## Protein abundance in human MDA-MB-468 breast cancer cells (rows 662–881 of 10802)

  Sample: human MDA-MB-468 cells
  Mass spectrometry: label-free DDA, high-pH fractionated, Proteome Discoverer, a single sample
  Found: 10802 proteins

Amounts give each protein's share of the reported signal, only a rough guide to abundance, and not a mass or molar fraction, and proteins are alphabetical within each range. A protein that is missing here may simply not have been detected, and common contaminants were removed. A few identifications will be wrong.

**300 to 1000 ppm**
Adenylosuccinate synthetase isozyme 2 (ADSS2); Ankyrin-3 (ANK3); Large proline-rich protein BAG6 (BAG6); Cell cycle and apoptosis regulator protein 2 (CCAR2); Creatine kinase B-type (CKB); Beta/gamma crystallin domain-containing protein 1 (CRYBG1); NADH-cytochrome b5 reductase 3 (CYB5R3); Dynactin subunit 2 (DCTN2); Early endosome antigen 1 (EEA1); Eukaryotic translation initiation factor 5A-1 (EIF5A); Enhancer of rudimentary homolog (ERH); Constitutive coactivator of PPAR-gamma-like protein 1 (FAM120A); Bifunctional UDP-N-acetylglucosamine 2-epimerase/N-acetylmannosamine kinase (GNE); Hexokinase-2 (HK2); Heterogeneous nuclear ribonucleoprotein A/B (HNRNPAB); Galectin-3 (LGALS3); Myristoylated alanine-rich C-kinase substrate (MARCKS); Metastasis-associated protein MTA2 (MTA2); Alpha-soluble NSF attachment protein (NAPA); Nardilysin (NRDC); Ubiquitin thioesterase OTUB1 (OTUB1); Phosphoenolpyruvate carboxykinase [GTP], mitochondrial (PCK2).
Peptidyl-prolyl cis-trans isomerase NIMA-interacting 1 (PIN1); Plexin-B2 (PLXNB2); Proteasome subunit beta type-4 (PSMB4); Glycogen phosphorylase, brain form (PYGB); Ran GTPase-activating protein 1 (RANGAP1); Regulator of chromosome condensation (RCC1); Small ribosomal subunit protein eS17 (RPS17); Protein transport protein Sec16A (SEC16A); Choline transporter-like protein 2 (SLC44A2); U2 small nuclear ribonucleoprotein A' (SNRPA1); Small nuclear ribonucleoprotein-associated proteins B and B' (SNRPB); Transcription elongation factor SPT5 (SUPT5H); Tubulin--tyrosine ligase-like protein 12 (TTLL12); Ubiquitin-like modifier-activating enzyme 6 (UBA6).

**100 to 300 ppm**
3-ketoacyl-CoA thiolase, mitochondrial (ACAA2); Acetyl-CoA acetyltransferase, mitochondrial (ACAT1); Cytosolic acyl coenzyme A thioester hydrolase (ACOT7); Peroxisomal acyl-coenzyme A oxidase 1 (ACOX1); Low molecular weight phosphotyrosine protein phosphatase (ACP1); Glycogen debranching enzyme (AGL); AH receptor-interacting protein (AIP); Acidic leucine-rich nuclear phosphoprotein 32 family member B (ANP32B); Annexin A11 (ANXA11); Annexin A7 (ANXA7); Acylamino-acid-releasing enzyme (APEH); Adipocyte plasma membrane-associated protein (APMAP); ADP-ribosylation factor 4 (ARF4); Rho guanine nucleotide exchange factor 2 (ARHGEF2); Atlastin-3 (ATL3); Bcl-2-associated transcription factor 1 (BCLAF1); Flavin reductase (NADPH) (BLVRB); eIF5-mimic protein 2 (BZW1); F-actin-capping protein subunit alpha-1 (CAPZA1); Cysteine--tRNA ligase, cytoplasmic (CARS1); PAT complex subunit CCDC47 (CCDC47); Coiled-coil domain-containing protein 6 (CCDC6); CD2-associated protein (CD2AP); Cell division cycle 5-like protein (CDC5L); Chromodomain-helicase-DNA-binding protein 3 (CHD3).
Clathrin interactor 1 (CLINT1); Clustered mitochondria protein homolog (CLUH); UMP-CMP kinase (CMPK1); CCHC-type zinc finger nucleic acid binding protein (CNBP); Calponin-2 (CNN2); CCR4-NOT transcription complex subunit 1 (CNOT1); COP9 signalosome complex subunit 4 (COPS4); Cytochrome c oxidase subunit 4 isoform 1, mitochondrial (COX4I1); Catenin beta-1 (CTNNB1); Cullin-3 (CUL3); Cytochrome c (CYCS); Drebrin (DBN1); Drebrin-like protein (DBNL); Putative hydrolase DDAH2 (DDAH2); ATP-dependent RNA helicase DDX18 (DDX18); Spliceosome RNA helicase DDX39B (DDX39B); Delta(24)-sterol reductase (DHCR24); Dihydrolipoyllysine-residue acetyltransferase component of pyruvate dehydrogenase complex, mitochondrial (DLAT); DnaJ homolog subfamily A member 2 (DNAJA2); DnaJ homolog subfamily C member 13 (DNAJC13); Probable rRNA-processing protein EBP2 (EBNA1BP2); Proteasome adapter and scaffold protein ECM29 (ECPAS); Eukaryotic translation initiation factor 2A (EIF2A); Eukaryotic translation initiation factor 3 subunit F (EIF3F); Eukaryotic translation initiation factor 3 subunit G (EIF3G).
Eukaryotic translation initiation factor 3 subunit H (EIF3H); Eukaryotic translation initiation factor 3 subunit J (EIF3J); Band 4.1-like protein 2 (EPB41L2); Epiplakin (EPPK1); Epidermal growth factor receptor kinase substrate 8-like protein 2 (EPS8L2); Endoplasmic reticulum aminopeptidase 1 (ERAP1); Persulfide dioxygenase ETHE1, mitochondrial (ETHE1); RNA-binding protein EWS (EWSR1); Far upstream element-binding protein 3 (FUBP3); Ras GTPase-activating protein-binding protein 2 (G3BP2); Rab GDP dissociation inhibitor alpha (GDI1); Gem-associated protein 5 (GEMIN5); Guanine nucleotide-binding protein-like 1 (GNL1); Glutathione synthetase (GSS); Glutathione S-transferase omega-1 (GSTO1); Histone acetyltransferase type B catalytic subunit (HAT1); HBS1-like protein (HBS1L); Signal peptide peptidase (HM13); Hydroxymethylglutaryl-CoA synthase, cytoplasmic (HMGCS1); Heterogeneous nuclear ribonucleoprotein A0 (HNRNPA0); Heterogeneous nuclear ribonucleoprotein D-like (HNRNPDL); 3-hydroxyacyl-CoA dehydrogenase type-2 (HSD17B10); Insulin-degrading enzyme (IDE); Isocitrate dehydrogenase [NAD] subunit alpha, mitochondrial (IDH3A); Inverted formin-2 (INF2).
Integrin beta-4 (ITGB4); Inosine triphosphate pyrophosphatase (ITPA); Kynureninase (KYNU); Galectin-3-binding protein (LGALS3BP); Lamin-B2 (LMNB2); Lon protease homolog, mitochondrial (LONP1); Lipopolysaccharide-responsive and beige-like anchor protein (LRBA); Leucine-rich repeat-containing protein 47 (LRRC47); Leucine-rich repeat-containing protein 59 (LRRC59); Leucine-rich repeat flightless-interacting protein 1 (LRRFIP1); Lanosterol synthase (LSS); Leukotriene A-4 hydrolase (LTA4H); Methionine adenosyltransferase 2 subunit beta (MAT2B); Midasin (MDN1); Methylmalonyl-CoA mutase, mitochondrial (MMUT); Helicase MOV-10 (MOV10); Mitochondrial carrier homolog 2 (MTCH2); Bifunctional methylenetetrahydrofolate dehydrogenase/cyclohydrolase, mitochondrial (MTHFD2); Exosome RNA helicase MTR4 (MTREX); Myosin-10 (MYH10); Unconventional myosin-Ib (MYO1B); Gamma-soluble NSF attachment protein (NAPG); Condensin complex subunit 1 (NCAPD2); NADH dehydrogenase [ubiquinone] iron-sulfur protein 2, mitochondrial (NDUFS2); Protein Niban 2 (NIBAN2).
NAD(P) transhydrogenase, mitochondrial (NNT); 28S rRNA (cytosine(4447)-C(5))-methyltransferase (NOP2); Vesicle-fusing ATPase (NSF); 5'-nucleotidase domain-containing protein 1 (NT5DC1); Cleavage and polyadenylation specificity factor subunit 5 (NUDT21); ADP-sugar pyrophosphatase (NUDT5); Nuclear pore complex protein Nup153 (NUP153); Nuclear pore complex protein Nup205 (NUP205); Nuclear pore complex protein Nup98-Nup96 (NUP98); 2-oxoglutarate dehydrogenase complex component E1 (OGDH); Oxysterol-binding protein 1 (OSBP); Bifunctional 3'-phosphoadenosine 5'-phosphosulfate synthase 1 (PAPSS1); Prenylcysteine oxidase 1 (PCYOX1); Sister chromatid cohesion protein PDS5 homolog A (PDS5A); Pyridoxal kinase (PDXK); Presequence protease, mitochondrial (PITRM1); 1-phosphatidylinositol 4,5-bisphosphate phosphodiesterase beta-3 (PLCB3); Pinin (PNN); Polyribonucleotide nucleotidyltransferase 1, mitochondrial (PNPT1); DNA polymerase delta catalytic subunit (POLD1); Protein phosphatase 1G (PPM1G); Protein phosphatase 1 regulatory subunit 7 (PPP1R7); Palmitoyl-protein thioesterase 1 (PPT1); Pre-mRNA-processing factor 6 (PRPF6); Proteasome subunit beta type-2 (PSMB2).
26S proteasome non-ATPase regulatory subunit 10 (PSMD10); 26S proteasome non-ATPase regulatory subunit 12 (PSMD12); 26S proteasome non-ATPase regulatory subunit 3 (PSMD3); 26S proteasome non-ATPase regulatory subunit 6 (PSMD6); Inactive tyrosine-protein kinase 7 (PTK7); UV excision repair protein RAD23 homolog B (RAD23B); DNA repair protein RAD50 (RAD50); RNA-binding protein 39 (RBM39); Receptor expression-enhancing protein 5 (REEP5); RNA-binding protein RO60 (RO60); Large ribosomal subunit protein eL20 (RPL18A); Large ribosomal subunit protein eL31 (RPL31); Large ribosomal subunit protein eL43 (RPL37A); Small ribosomal subunit protein uS12 (RPS23); Reticulon-4 (RTN4); Protein S100-A13 (S100A13); Protein S100-A16 (S100A16); SUMO-activating enzyme subunit 1 (SAE1); SAP domain-containing ribonucleoprotein (SARNP); Vesicle-trafficking protein SEC22b (SEC22B); Protein transport protein Sec23B (SEC23B); Protein transport protein Sec31A (SEC31A); Translocation protein SEC63 homolog (SEC63); Splicing factor 3A subunit 3 (SF3A3); Solute carrier family 25 member 3 (SLC25A3).
SRA stem-loop-interacting RNA-binding protein, mitochondrial (SLIRP); SWI/SNF-related matrix-associated actin-dependent regulator of chromatin subfamily A member 5 (SMARCA5); U5 small nuclear ribonucleoprotein 40 kDa protein (SNRNP40); Small nuclear ribonucleoprotein Sm D2 (SNRPD2); NHP2-like protein 1 (SNU13); Signal recognition particle subunit SRP68 (SRP68); Signal recognition particle receptor subunit beta (SRPRB); Serrate RNA effector molecule homolog (SRRT); Dolichyl-diphosphooligosaccharide--protein glycosyltransferase subunit STT3A (STT3A); Protein SGT1 homolog (SUGT1); Sushi domain-containing protein 2 (SUSD2); Protein TANC1 (TANC1); Treacle protein (TCOF1); Testis-expressed protein 10 (TEX10); Tumor protein D52 (TPD52); Tropomyosin alpha-4 chain (TPM4); Tripartite motif-containing protein 29 (TRIM29); Thioredoxin-like protein 1 (TXNL1); Thioredoxin reductase 1, cytoplasmic (TXNRD1); Splicing factor U2AF 35 kDa subunit (U2AF1); U2 snRNP-associated SURP motif-containing protein (U2SURP); Ubiquitin-conjugating enzyme E2 L3 (UBE2L3); Ubiquitin-conjugating enzyme E2 N (UBE2N); Ubiquitin conjugation factor E4 B (UBE4B); Ubiquitin-like protein 5 (UBL5).
Uridine 5'-monophosphate synthase (UMPS); Ubiquitin carboxyl-terminal hydrolase 5 (USP5); Ubiquitin carboxyl-terminal hydrolase 7 (USP7); Vacuolar protein sorting-associated protein VTA1 homolog (VTA1); Tryptophan--tRNA ligase, cytoplasmic (WARS1); Exportin-5 (XPO5); Zinc finger RNA-binding protein (ZFR); CAAX prenyl protease 1 homolog (ZMPSTE24); Zinc finger protein 638 (ZNF638).